BTB/POZ domain-containing protein 2 (btb2) in Schizosaccharomyces pombe

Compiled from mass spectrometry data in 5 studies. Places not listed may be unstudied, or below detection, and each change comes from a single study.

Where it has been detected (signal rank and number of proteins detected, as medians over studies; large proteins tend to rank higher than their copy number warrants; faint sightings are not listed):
cultured cells | rank 1300 of 2400 (3 studies, 1100 to 1500)

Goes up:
phosphate starvation for 12 h vs phosphate-replete medium [culture medium of Schizosaccharomyces pombe cells grown in defined synthetic medium for 12 h]: 2.8× (n=3)

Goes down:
phosphate-free medium for 8 h vs before starvation [Schizosaccharomyces pombe whole-cell lysates]: 1.4×
phosphate-free medium for 12 h vs before starvation [Schizosaccharomyces pombe whole-cell lysates]: 1.4×
phosphate-free medium for 24 h vs before starvation [Schizosaccharomyces pombe whole-cell lysates]: 1.7×